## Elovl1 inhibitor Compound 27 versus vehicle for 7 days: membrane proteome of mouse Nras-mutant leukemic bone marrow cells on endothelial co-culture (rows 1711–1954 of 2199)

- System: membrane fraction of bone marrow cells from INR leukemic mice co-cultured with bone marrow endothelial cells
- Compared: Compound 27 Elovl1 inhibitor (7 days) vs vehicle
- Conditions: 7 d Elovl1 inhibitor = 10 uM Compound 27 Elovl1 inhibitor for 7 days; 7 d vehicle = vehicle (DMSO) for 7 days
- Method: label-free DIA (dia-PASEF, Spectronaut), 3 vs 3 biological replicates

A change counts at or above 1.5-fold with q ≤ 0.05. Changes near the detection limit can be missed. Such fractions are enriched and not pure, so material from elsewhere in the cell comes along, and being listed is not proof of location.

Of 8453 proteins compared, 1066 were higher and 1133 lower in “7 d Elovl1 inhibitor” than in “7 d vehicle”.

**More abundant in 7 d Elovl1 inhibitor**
Rap guanine nucleotide exchange factor 5 (Rapgef5) [Q8C0Q9]: 1.6×, 3/3 agree, q=0.03; Coactosin-like protein (Cotl1) [Q9CQI6]: 1.6×, 3/3 agree, q=0.01; Signal peptide peptidase-like 2B (Sppl2b) [Q3TD49]: 1.6×, 3/3 agree, q=0.01; Solute carrier family 12 member 7 (Slc12a7) [Q9WVL3]: 1.6×, 3/3 agree, q=0.005; Sorting nexin-9 (Snx9) [Q91VH2]: 1.6×, 3/3 agree, q=0.009; Interferon-induced, double-stranded RNA-activated protein kinase (Eif2ak2) [Q03963]: 1.6×, 3/3 agree, q=0.04; Pyruvate kinase PKM (Pkm) [P52480]: 1.6×, 3/3 agree, q=0.05; FAST kinase domain-containing protein 3, mitochondrial (Fastkd3) [Q8BSN9]: 1.6×, 3/3 agree, q=0.05; Putative helicase MOV-10 (Mov10) [P23249]: 1.6×, 3/3 agree, q=0.005; Transmembrane protein 33 (Tmem33) [Q9CR67]: 1.6×, 3/3 agree, q=0.009; Ras-related protein Rab-22A (Rab22a) [P35285]: 1.6×, 3/3 agree, q=0.02; AN1-type zinc finger protein 5 (Zfand5) [O88878]: 1.6×, 3/3 agree, q=0.03; Dipeptidyl peptidase 4 (Dpp4) [P28843]: 1.6×, 3/3 agree, q=0.02; Microtubule-associated protein 1S (Map1s) [Q8C052]: 1.6×, 3/3 agree, q=0.006; WD repeat-containing protein 1 (Wdr1) [O88342]: 1.6×, 3/3 agree, q=0.02; Dol-P-Man:Man(5)GlcNAc(2)-PP-Dol alpha-1,3-mannosyltransferase (Alg3) [Q8K2A8]: 1.6×, 3/3 agree, q=0.01; Dolichol-phosphate mannosyltransferase subunit 1 (Dpm1) [O70152]: 1.6×, 3/3 agree, q=0.01; Caveolin-2 (Cav2) [Q9WVC3]: 1.6×, 3/3 agree, q=0.05; Sodium-independent sulfate anion transporter (Slc26a11) [Q80ZD3]: 1.6×, 3/3 agree, q=0.02; Baculoviral IAP repeat-containing protein 1b (Naip2) [Q9QUK4]: 1.6×, 3/3 agree, q=0.01; Zinc transporter ZIP3 (Slc39a3) [Q99K24]: 1.6×, 3/3 agree, q=0.03; Caspase recruitment domain-containing protein 19 (Card19) [Q9D1I2]: 1.6×, 3/3 agree, q=0.03; Friend virus susceptibility protein 1 (Fv1) [P70213]: 1.6×, 3/3 agree, q=0.04; NADH dehydrogenase [ubiquinone] 1 alpha subcomplex subunit 12 (Ndufa12) [Q7TMF3]: 1.6×, 3/3 agree, q=0.02; Protein EVI2A (Evi2a) [P20934]: 1.6×, 3/3 agree, q=0.01; Cystinosin (Ctns) [P57757]: 1.6×, 3/3 agree, q=0.03; Leucine-zipper-like transcriptional regulator 1 (Lztr1) [Q9CQ33]: 1.6×, 3/3 agree, q=0.04; Tripartite motif-containing protein 3 (Trim3) [Q9R1R2]: 1.6×, 3/3 agree, q=0.02; Adhesion G protein-coupled receptor F5 (Adgrf5) [G5E8Q8]: 1.6×, 3/3 agree, q=0.009; Glycerophosphocholine phosphodiesterase GPCPD1 (Gpcpd1) [Q8C0L9]: 1.6×, 3/3 agree, q=0.01.
Lymphocyte antigen 75 (Ly75) [Q60767]: 1.6×, 3/3 agree, q=0.009; Endoplasmic reticulum lectin 1 (Erlec1) [Q8VEH8]: 1.6×, 3/3 agree, q=0.01; 3 beta-hydroxysteroid dehydrogenase type 7 (Hsd3b7) [Q9EQC1]: 1.6×, 3/3 agree, q=0.01; Syntaxin-3 (Stx3) [Q64704]: 1.6×, 3/3 agree, q=0.02; Transmembrane protein 184B (Tmem184b) [Q8BG09]: 1.6×, 3/3 agree, q=0.02; Bifunctional heparan sulfate N-deacetylase/N-sulfotransferase 1 (Ndst1) [Q3UHN9]: 1.6×, 3/3 agree, q=0.006; Squalene monooxygenase (Sqle) [P52019]: 1.6×, 3/3 agree, q=0.02; Solute carrier family 25 member 16 (Slc25a16) [Q8C0K5]: 1.6×, 3/3 agree, q=0.01; Charged multivesicular body protein 1B1 (Chmp1b1) [Q99LU0]: 1.6×, 3/3 agree, q=0.01; Probable aminopeptidase NPEPL1 (Npepl1) [Q6NSR8]: 1.6×, 3/3 agree, q=0.02; NADPH oxidase 2 (Cybb) [Q61093]: 1.6×, 3/3 agree, q=0.01; Serine beta-lactamase-like protein LACTB, mitochondrial (Lactb) [Q9EP89]: 1.6×, 3/3 agree, q=0.007; C-Jun-amino-terminal kinase-interacting protein 4 (Spag9) [Q58A65]: 1.6×, 3/3 agree, q=0.01; Phospholipase D1 (Pld1) [Q9Z280]: 1.6×, 3/3 agree, q=0.009; 3-hydroxyacyl-CoA dehydrogenase type-2 (Hsd17b10) [O08756]: 1.6×, 3/3 agree, q=0.006; Ras-related protein Rap-2a (Rap2a) [Q80ZJ1]: 1.6×, 3/3 agree, q=0.009; Sorting nexin-4 (Snx4) [Q91YJ2]: 1.6×, 3/3 agree, q=0.007; Myeloid-associated differentiation marker (Myadm) [O35682]: 1.6×, 3/3 agree, q=0.02; Protein tyrosine phosphatase type IVA 1 (Ptp4a1) [Q63739]: 1.6×, 3/3 agree, q=0.01; Homer protein homolog 1 (Homer1) [Q9Z2Y3]: 1.6×, 3/3 agree, q=0.02; Vacuolar protein sorting-associated protein 53 homolog (Vps53) [Q8CCB4]: 1.6×, 3/3 agree, q=0.007; Interferon-activable protein 211 (Ifi211) [P0DOV1]: 1.6×, 3/3 agree, q=0.007; P2Y purinoceptor 2 (P2ry2) [P35383]: 1.6×, 3/3 agree, q=0.03; Dynamin-2 (Dnm2) [P39054]: 1.6×, 3/3 agree, q=0.03; Disintegrin and metalloproteinase domain-containing protein 9 (Adam9) [Q61072]: 1.6×, 3/3 agree, q=0.02; ATPase inhibitor, mitochondrial (Atp5if1) [O35143]: 1.6×, 3/3 agree, q=0.01; ADP-ribosylation factor-related protein 1 (Arfrp1) [Q8BXL7]: 1.6×, 3/3 agree, q=0.006; TELO2-interacting protein 2 (Tti2) [Q8BGV4]: 1.6×, 3/3 agree, q=0.04; Cytochrome c oxidase subunit 7A2, mitochondrial (Cox7a2) [P48771]: 1.6×, 3/3 agree, q=0.02; Solute carrier family 2, facilitated glucose transporter member 1 (Slc2a1) [P17809]: 1.6×, 3/3 agree, q=0.02.
CD9 antigen (Cd9) [P40240]: 1.6×, 3/3 agree, q=0.02; Protoporphyrinogen oxidase (Ppox) [P51175]: 1.6×, 3/3 agree, q=0.005; Lysosomal-trafficking regulator (Lyst) [P97412]: 1.6×, 3/3 agree, q=0.02; Ras-related protein Rab-7L1 (Rab29) [Q91YQ1]: 1.6×, 3/3 agree, q=0.006; Mineralization regulator ANKH (Ankh) [Q9JHZ2]: 1.6×, 3/3 agree, q=0.009; Lathosterol oxidase (Sc5d) [O88822]: 1.6×, 3/3 agree, q=0.01; Complex I assembly factor TIMMDC1, mitochondrial (Timmdc1) [Q8BUY5]: 1.6×, 3/3 agree, q=0.009; Rho-related GTP-binding protein RhoJ (Rhoj) [Q9ER71]: 1.6×, 3/3 agree, q=0.04; Microtubule-associated protein RP/EB family member 3 (Mapre3) [Q6PER3]: 1.6×, 3/3 agree, q=0.02; Tricarboxylate transport protein, mitochondrial (Slc25a1) [Q8JZU2]: 1.6×, 3/3 agree, q=0.04; Palmitoyltransferase ZDHHC6 (Zdhhc6) [Q9CPV7]: 1.6×, 3/3 agree, q=0.007; Mitochondrial import inner membrane translocase subunit Tim17-A (Timm17a) [Q9Z0V8]: 1.6×, 3/3 agree, q=0.01; Retinol dehydrogenase 11 (Rdh11) [Q9QYF1]: 1.6×, 3/3 agree, q=0.02; WD repeat and FYVE domain-containing protein 2 (Wdfy2) [Q8BUB4]: 1.6×, 3/3 agree, q=0.02; Transmembrane protein 245 (Tmem245) [B1AZA5]: 1.6×, 3/3 agree, q=0.04; MIT domain-containing protein 1 (Mitd1) [Q8VDV8]: 1.6×, 3/3 agree, q=0.03; Semaphorin-3F (Sema3f) [O88632]: 1.6×, 3/3 agree, q=0.02; Gamma-aminobutyric acid receptor-associated protein-like 2 (Gabarapl2) [P60521]: 1.6×, 3/3 agree, q=0.02; Ras-related GTP-binding protein C (Rragc) [Q99K70]: 1.6×, 3/3 agree, q=0.009; Nascent polypeptide-associated complex subunit alpha, muscle-specific form (Naca) [P70670]: 1.6×, 3/3 agree, q=0.02; Coiled-coil domain-containing protein 134 (Ccdc134) [Q8C7V8]: 1.6×, 3/3 agree, q=0.02; Retinol dehydrogenase 10 (Rdh10) [Q8VCH7]: 1.6×, 3/3 agree, q=0.03; Proton-transporting V-type ATPase complex assembly regulator TMEM9 (Tmem9) [Q9CR23]: 1.6×, 3/3 agree, q=0.03; Solute carrier family 12 member 2 (Slc12a2) [P55012]: 1.6×, 3/3 agree, q=0.008; Transforming growth factor-beta receptor-associated protein 1 (Tgfbrap1) [Q3UR70]: 1.6×, 3/3 agree, q=0.006; Tetratricopeptide repeat protein 7B (Ttc7b) [E9Q6P5]: 1.6×, 3/3 agree, q=0.01; Casein kinase I isoform delta (Csnk1d) [Q9DC28]: 1.6×, 3/3 agree, q=0.01; Peptidyl-prolyl cis-trans isomerase FKBP1A (Fkbp1a) [P26883]: 1.6×, 3/3 agree, q=0.02; Mitochondrial thiamine pyrophosphate carrier (Slc25a19) [Q9DAM5]: 1.6×, 3/3 agree, q=0.02; ATP-binding cassette sub-family D member 3 (Abcd3) [P55096]: 1.6×, 3/3 agree, q=0.005.
Vinculin (Vcl) [Q64727]: 1.6×, 3/3 agree, q=0.03; Galectin-3 (Lgals3) [P16110]: 1.6×, 3/3 agree, q=0.02; Protein-tyrosine sulfotransferase 2 (Tpst2) [O88856]: 1.6×, 3/3 agree, q=0.008; Cysteine-rich protein 2 (Crip2) [Q9DCT8]: 1.6×, 3/3 agree, q=0.05; Leukotriene-B4 omega-hydroxylase 3 (Cyp4f14) [Q9EP75]: 1.6×, 3/3 agree, q=0.007; MyoD family inhibitor domain-containing protein (Mdfic) [Q8BX65]: 1.6×, 3/3 agree, q=0.03; Sorting nexin-29 (Snx29) [Q9D3S3]: 1.6×, 3/3 agree, q=0.02; Endoplasmic reticulum-Golgi intermediate compartment protein 2 (Ergic2) [Q9CR89]: 1.6×, 3/3 agree, q=0.03; TRAF family member-associated NF-kappa-B activator (Tank) [P70347]: 1.6×, 3/3 agree, q=0.04; Vesicle transport protein GOT1B (Golt1b) [Q9CR60]: 1.6×, 3/3 agree, q=0.03; Anoctamin-6 (Ano6) [Q6P9J9]: 1.6×, 3/3 agree, q=0.01; E3 ubiquitin-protein ligase RNF130 (Rnf130) [Q8VEM1]: 1.6×, 3/3 agree, q=0.006; Zinc transporter ZIP1 (Slc39a1) [Q9QZ03]: 1.6×, 3/3 agree, q=0.04; Guanylate-binding protein 4 (Gbp4) [A4UUI3]: 1.6×, 3/3 agree, q=0.007; WW domain-containing oxidoreductase (Wwox) [Q91WL8]: 1.6×, 3/3 agree, q=0.05; Beta-1,3-galactosyltransferase 6 (B3galt6) [Q91Z92]: 1.6×, 3/3 agree, q=0.03; Leukocyte immunoglobulin-like receptor subfamily B member 4A (Lilrb4a) [Q64281]: 1.6×, 3/3 agree, q=0.02; Calcium-transporting ATPase type 2C member 1 (Atp2c1) [Q80XR2]: 1.6×, 3/3 agree, q=0.01; VPS10 domain-containing receptor SorCS2 (Sorcs2) [Q9EPR5]: 1.6×, 3/3 agree, q=0.04; TBC domain-containing protein kinase-like protein (Tbck) [Q8BM85]: 1.6×, 3/3 agree, q=0.01; Toll-like receptor 6 (Tlr6) [Q9EPW9]: 1.6×, 3/3 agree, q=0.03; Protein numb homolog (Numb) [Q9QZS3]: 1.6×, 3/3 agree, q=0.02; Palmitoyltransferase ZDHHC13 (Zdhhc13) [Q9CWU2]: 1.6×, 3/3 agree, q=0.01; Mitochondrial ribosome-associated GTPase 1 (Mtg1) [Q8R2R6]: 1.6×, 3/3 agree, q=0.006; Transmembrane protein 62 (Tmem62) [Q8BXJ9]: 1.6×, 3/3 agree, q=0.02; Caspase-9 (Casp9) [Q8C3Q9]: 1.6×, 3/3 agree, q=0.01; High mobility group protein HMG-I/HMG-Y (Hmga1) [P17095]: 1.6×, 3/3 agree, q=0.02; Protein C1orf43 homolog (Q8R092): 1.6×, 3/3 agree, q=0.02; Palmitoyltransferase ZDHHC20 (Zdhhc20) [Q5Y5T1]: 1.6×, 3/3 agree, q=0.02; Coronin-1B (Coro1b) [Q9WUM3]: 1.6×, 3/3 agree, q=0.01.
Solute carrier family 25 member 36 (Slc25a36) [Q922G0]: 1.6×, 3/3 agree, q=0.03; Dehydrogenase/reductase SDR family member 1 (Dhrs1) [Q99L04]: 1.6×, 3/3 agree, q=0.02.

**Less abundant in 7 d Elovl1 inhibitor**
Alpha-(1,6)-fucosyltransferase (Fut8) [Q9WTS2]: 1.7×, 3/3 agree, q=0.006; Ski-like protein (Skil) [Q60665]: 1.7×, 3/3 agree, q=0.05; Pre-mRNA 3'-end-processing factor FIP1 (Fip1l1) [Q9D824]: 1.7×, 3/3 agree, q=0.009; Isochorismatase domain-containing protein 2A (Isoc2a) [P85094]: 1.7×, 3/3 agree, q=0.03; U6 snRNA-associated Sm-like protein LSm4 (Lsm4) [Q9QXA5]: 1.7×, 3/3 agree, q=0.01; Chromodomain-helicase-DNA-binding protein 5 (Chd5) [A2A8L1]: 1.7×, 3/3 agree, q=0.03; Nuclear pore membrane glycoprotein 210 (Nup210) [Q9QY81]: 1.7×, 3/3 agree, q=0.005; Intraflagellar transport protein 80 homolog (Ift80) [Q8K057]: 1.7×, 3/3 agree, q=0.03; DNA-directed RNA polymerases I, II, and III subunit RPABC5 (Polr2l) [P62876]: 1.7×, 3/3 agree, q=0.04; Protein SET (Set) [Q9EQU5]: 1.7×, 3/3 agree, q=0.01; Biogenesis of lysosome-related organelles complex 1 subunit 5 (Bloc1s5) [Q8R015]: 1.7×, 3/3 agree, q=0.01; NADH dehydrogenase [ubiquinone] 1 beta subcomplex subunit 9 (Ndufb9) [Q9CQJ8]: 1.7×, 3/3 agree, q=0.03; Poly(rC)-binding protein 2 (Pcbp2) [Q61990]: 1.7×, 3/3 agree, q=0.02.
AT-rich interactive domain-containing protein 1A (Arid1a) [A2BH40]: 1.7×, 3/3 agree, q=0.01; Peptidyl-prolyl cis-trans isomerase FKBP4 (Fkbp4) [P30416]: 1.7×, 3/3 agree, q=0.007; Sodium/hydrogen exchanger 8 (Slc9a8) [Q8R4D1]: 1.7×, 3/3 agree, q=0.004; Glutathione S-transferase P 1 (Gstp1) [P19157]: 1.7×, 3/3 agree, q=0.02; Zinc finger protein 655 (Znf655) [Q9CZP3]: 1.7×, 3/3 agree, q=0.04; Cyclin-dependent kinase 9 (Cdk9) [Q99J95]: 1.6×, 3/3 agree, q=0.007; Leucine-rich repeat and WD repeat-containing protein 1 (LRWD1) [Q8BUI3]: 1.6×, 3/3 agree, q=0.04; tRNA (adenine(58)-N(1))-methyltransferase non-catalytic subunit TRM6 (Trmt6) [Q8CE96]: 1.6×, 3/3 agree, q=0.005; G2/mitotic-specific cyclin-B1 (Ccnb1) [P24860]: 1.6×, 3/3 agree, q=0.05; Thymidylate synthase (Tyms) [P07607]: 1.6×, 3/3 agree, q=0.03; Allergin-1 (Milr1) [Q3TB92]: 1.6×, 3/3 agree, q=0.04; Tumor necrosis factor ligand superfamily member 14 (Tnfsf14) [Q9QYH9]: 1.6×, 3/3 agree, q=0.05; Structural maintenance of chromosomes protein 1A (Smc1a) [Q9CU62]: 1.6×, 3/3 agree, q=0.01.
Polycomb protein Suz12 (Suz12) [Q80U70]: 1.6×, 3/3 agree, q=0.02; Nuclear cap-binding protein subunit 3 (Ncbp3) [Q8BZR9]: 1.6×, 3/3 agree, q=0.05; DnaJ homolog subfamily B member 1 (Dnajb1) [Q9QYJ3]: 1.6×, 3/3 agree, q=0.01; Protein phosphatase 1G (Ppm1g) [Q61074]: 1.6×, 3/3 agree, q=0.006; Nuclear cap-binding protein subunit 2 (Ncbp2) [Q9CQ49]: 1.6×, 3/3 agree, q=0.03; Beta-1,3-galactosyltransferase 5 (B3galt5) [Q9JI67]: 1.6×, 3/3 agree, q=0.005; Ubiquitin-conjugating enzyme E2 R2 (Ube2r2) [Q6ZWZ2]: 1.6×, 3/3 agree, q=0.008; Protein polybromo-1 (Pbrm1) [Q8BSQ9]: 1.6×, 3/3 agree, q=0.03; Nuclear pore complex protein Nup214 (Nup214) [Q80U93]: 1.6×, 3/3 agree, q=0.006; 26S proteasome regulatory subunit 4 (Psmc1) [P62192]: 1.6×, 3/3 agree, q=0.005; Large ribosomal subunit protein mL44 (Mrpl44) [Q9CY73]: 1.6×, 3/3 agree, q=0.004; Biorientation of chromosomes in cell division protein 1-like 1 (Bod1l) [E9Q6J5]: 1.6×, 3/3 agree, q=0.009; Versican core protein (Vcan) [Q62059]: 1.6×, 3/3 agree, q=0.03.
MAP kinase-activated protein kinase 5 (Mapkapk5) [O54992]: 1.6×, 3/3 agree, q=0.04; Acidic leucine-rich nuclear phosphoprotein 32 family member A (Anp32a) [O35381]: 1.6×, 3/3 agree, q=0.05; E3 ubiquitin-protein ligase TRIM32 (Trim32) [Q8CH72]: 1.6×, 3/3 agree, q=0.01; Protein cramped-like (Cramp1) [Q6PG95]: 1.6×, 3/3 agree, q=0.02; ADAMTS-like protein 4 (Adamtsl4) [Q80T21]: 1.6×, 3/3 agree, q=0.04; Peroxisome assembly protein 26 (Pex26) [Q8BGI5]: 1.6×, 3/3 agree, q=0.01; Ornithine aminotransferase, mitochondrial (Oat) [P29758]: 1.6×, 3/3 agree, q=0.01; H/ACA ribonucleoprotein complex subunit 1 (Gar1) [Q9CY66]: 1.6×, 3/3 agree, q=0.02; CCA tRNA nucleotidyltransferase 1, mitochondrial (Trnt1) [Q8K1J6]: 1.6×, 3/3 agree, q=0.006; Nucleoside diphosphate kinase 6 (Nme6) [O88425]: 1.6×, 3/3 agree, q=0.006; Motile sperm domain-containing protein 1 (Mospd1) [Q8VEL0]: 1.6×, 3/3 agree, q=0.009; Methanethiol oxidase (Selenbp1) [P17563]: 1.6×, 3/3 agree, q=0.02; D-glutamate cyclase, mitochondrial (Dglucy) [Q8BH86]: 1.6×, 3/3 agree, q=0.04.
Helicase ARIP4 (Rad54l2) [Q99NG0]: 1.6×, 3/3 agree, q=0.03; Ankyrin repeat domain-containing protein 13A (Ankrd13a) [Q80UP5]: 1.6×, 3/3 agree, q=0.01; BRCA1-A complex subunit Abraxas 1 (Abraxas1) [Q8BPZ8]: 1.6×, 3/3 agree, q=0.009; Lysine--tRNA ligase (Kars1) [Q99MN1]: 1.6×, 3/3 agree, q=0.02; Signal transducer and activator of transcription 5B (Stat5b) [P42232]: 1.6×, 3/3 agree, q=0.02; Nectin-4 (Nectin4) [Q8R007]: 1.6×, 3/3 agree, q=0.009; Nucleolar RNA helicase 2 (Ddx21) [Q9JIK5]: 1.6×, 3/3 agree, q=0.02; Breakpoint cluster region protein (Bcr) [Q6PAJ1]: 1.6×, 3/3 agree, q=0.009; Histone acetyltransferase KAT8 (Kat8) [Q9D1P2]: 1.6×, 3/3 agree, q=0.04; Interleukin-3 receptor subunit alpha (Il3ra) [P26952]: 1.6×, 3/3 agree, q=0.007; Ketosamine-3-kinase (Fn3krp) [Q8K274]: 1.6×, 3/3 agree, q=0.02; Protein-L-histidine N-pros-methyltransferase (Mettl9) [Q9EPL4]: 1.6×, 3/3 agree, q=0.007; WD repeat-containing protein 46 (Wdr46) [Q9Z0H1]: 1.6×, 3/3 agree, q=0.03.
MAP/microtubule affinity-regulating kinase 3 (Mark3) [Q03141]: 1.6×, 3/3 agree, q=0.03; Importin subunit alpha-1 (Kpna2) [P52293]: 1.6×, 3/3 agree, q=0.01; Small ribosomal subunit protein uS12m (Mrps12) [O35680]: 1.6×, 3/3 agree, q=0.006; Propionyl-CoA carboxylase alpha chain, mitochondrial (Pcca) [Q91ZA3]: 1.6×, 3/3 agree, q=0.009; Eukaryotic translation initiation factor 4E type 3 (Eif4e3) [Q9DBB5]: 1.6×, 3/3 agree, q=0.02; Small ribosomal subunit protein mS34 (Mrps34) [Q9JIK9]: 1.6×, 3/3 agree, q=0.04; BRCA2 and CDKN1A-interacting protein (Bccip) [Q9CWI3]: 1.6×, 3/3 agree, q=0.007; Myeloid cell nuclear differentiation antigen-like protein (Mndal) [D0QMC3]: 1.6×, 3/3 agree, q=0.02; Amidophosphoribosyltransferase (Ppat) [Q8CIH9]: 1.6×, 3/3 agree, q=0.02; Histone deacetylase 1 (Hdac1) [O09106]: 1.6×, 3/3 agree, q=0.005; Thioredoxin domain-containing protein 16 (Txndc16) [Q7TN22]: 1.6×, 3/3 agree, q=0.007; IgE-binding protein (Iap) [P03975]: 1.6×, 3/3 agree, q=0.01; Protein SAAL1 (Saal1) [Q9D2C2]: 1.6×, 3/3 agree, q=0.03.
Flotillin-1 (Flot1) [O08917]: 1.6×, 3/3 agree, q=0.006; EF-hand calcium-binding domain-containing protein 4B (Cracr2a) [Q3UP38]: 1.6×, 3/3 agree, q=0.05; HAUS augmin-like complex subunit 4 (Haus4) [Q8BFT2]: 1.6×, 3/3 agree, q=0.02; 2-amino-3-ketobutyrate coenzyme A ligase, mitochondrial (Gcat) [O88986]: 1.6×, 3/3 agree, q=0.02; SR-related and CTD-associated factor 8 (Scaf8) [Q6DID3]: 1.6×, 3/3 agree, q=0.04; H-2 class I histocompatibility antigen, Q8 alpha chain (H2-Q8) [P14430]: 1.6×, 3/3 agree, q=0.01; Small nuclear ribonucleoprotein F (Snrpf) [P62307]: 1.6×, 3/3 agree, q=0.02; Armadillo repeat-containing protein 10 (Armc10) [Q9D0L7]: 1.6×, 3/3 agree, q=0.01; Poly [ADP-ribose] polymerase 1 (Parp1) [P11103]: 1.6×, 3/3 agree, q=0.004; Bromodomain-containing protein 4 (Brd4) [Q9ESU6]: 1.6×, 3/3 agree, q=0.009; Lymphocyte antigen 6C2 (Ly6c2) [P0CW03]: 1.6×, 3/3 agree, q=0.03; Kinesin-like protein KIF11 (Kif11) [Q6P9P6]: 1.6×, 3/3 agree, q=0.03; Ribosomal protein S6 kinase alpha-1 (Rps6ka1) [P18653]: 1.6×, 3/3 agree, q=0.007.
Glucose-6-phosphate exchanger SLC37A1 (Slc37a1) [Q8R070]: 1.6×, 3/3 agree, q=0.02; Prolyl endopeptidase-like (Prepl) [Q8C167]: 1.6×, 3/3 agree, q=0.007; BolA-like protein 3 (Bola3) [Q8CEI1]: 1.6×, 3/3 agree, q=0.01; BAG family molecular chaperone regulator 2 (Bag2) [Q91YN9]: 1.6×, 3/3 agree, q=0.01; Transcription factor E2F4 (E2f4) [Q8R0K9]: 1.6×, 3/3 agree, q=0.04; Beta/gamma crystallin domain-containing protein 3 (Crybg3) [Q80W49]: 1.6×, 3/3 agree, q=0.02; Enoyl-[acyl-carrier-protein] reductase, mitochondrial (Mecr) [Q9DCS3]: 1.6×, 3/3 agree, q=0.02; Ubiquitin-conjugating enzyme E2 N (Ube2n) [P61089]: 1.6×, 3/3 agree, q=0.01; [Pyruvate dehydrogenase (acetyl-transferring)] kinase isozyme 3, mitochondrial (Pdk3) [Q922H2]: 1.6×, 3/3 agree, q=0.05; Enoyl-CoA hydratase domain-containing protein 3, mitochondrial (Echdc3) [Q9D7J9]: 1.6×, 3/3 agree, q=0.01; Aquaporin-8 (Aqp8) [P56404]: 1.6×, 2/2 agree, q=0.04; Ephrin type-B receptor 2 (Ephb2) [P54763]: 1.6×, 3/3 agree, q=0.01; Pre-mRNA-processing factor 17 (Cdc40) [Q9DC48]: 1.6×, 3/3 agree, q=0.02.
ADP-ribosylation factor-like protein 6-interacting protein 6 (Arl6ip6) [Q8BH07]: 1.6×, 3/3 agree, q=0.01; Protein C19orf12 homolog (Q8WUR0): 1.6×, 3/3 agree, q=0.01; Acylphosphatase-1 (Acyp1) [P56376]: 1.6×, 3/3 agree, q=0.02; Interferon regulatory factor 5 (Irf5) [P56477]: 1.6×, 3/3 agree, q=0.04; Transducin beta-like protein 3 (Tbl3) [Q8C4J7]: 1.6×, 3/3 agree, q=0.01; PHD finger protein 20-like protein 1 (Phf20l1) [Q8CCJ9]: 1.6×, 3/3 agree, q=0.04; Fanconi anemia group J protein homolog (Brip1) [Q5SXJ3]: 1.6×, 3/3 agree, q=0.01; Probable peptidyl-tRNA hydrolase (Ptrh1) [Q8BW00]: 1.6×, 3/3 agree, q=0.05; Eukaryotic translation initiation factor 4H (Eif4h) [Q9WUK2]: 1.6×, 3/3 agree, q=0.04; Dual specificity mitogen-activated protein kinase kinase 6 (Map2k6) [P70236]: 1.6×, 3/3 agree, q=0.01; ADP-ribosylation factor-binding protein GGA3 (Gga3) [Q8BMI3]: 1.6×, 3/3 agree, q=0.009; UPF0690 protein C1orf52 homolog (Q9CWU4): 1.6×, 3/3 agree, q=0.03; Heat shock protein 75 kDa, mitochondrial (Trap1) [Q9CQN1]: 1.6×, 3/3 agree, q=0.005.
Acyl-CoA dehydrogenase family member 10 (Acad10) [Q8K370]: 1.6×, 3/3 agree, q=0.004; Thioredoxin-dependent peroxide reductase, mitochondrial (Prdx3) [P20108]: 1.6×, 3/3 agree, q=0.01; Glycerol-3-phosphate dehydrogenase 1-like protein (Gpd1l) [Q3ULJ0]: 1.6×, 3/3 agree, q=0.02; Receptor-interacting serine/threonine-protein kinase 1 (Ripk1) [Q60855]: 1.6×, 3/3 agree, q=0.03; Iron-sulfur cluster assembly factor IBA57, mitochondrial (Iba57) [Q8CAK1]: 1.6×, 3/3 agree, q=0.01.